**Sus scrofa MRPS35 (MRP-S28 domain-containing protein)**

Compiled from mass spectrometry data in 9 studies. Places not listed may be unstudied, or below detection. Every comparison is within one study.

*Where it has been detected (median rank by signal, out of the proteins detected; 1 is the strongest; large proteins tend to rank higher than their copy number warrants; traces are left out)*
- cecum | rank 860 of 3500 (1 study)
- left ventricle | rank 1200 of 5000 (1 study)
- anterior pituitary cells | rank 1600 of 6400 (1 study)
- right ventricle | rank 1400 of 5000 (1 study)
- left atrium | rank 1700 of 5200 (1 study)
- right atrium | rank 1800 of 5200 (1 study)
- pancreatic ductal organoids | rank 2600 of 8300 (1 study)
- IPEC-J2 cells (Sus scrofa with Salmonella enterica) | rank 1400 of 2100 (1 study)
- proximal colon | rank 2100 of 3500 (1 study)
- distal colon | rank 2000 of 3200 (1 study)
- kidney | rank 2100 of 3300 (1 study)
- liver | rank 3500 of 5600 (1 study)
- pancreas | rank 4400 of 6900 (1 study)
- pituitary gland | rank 4500 of 6400 (1 study)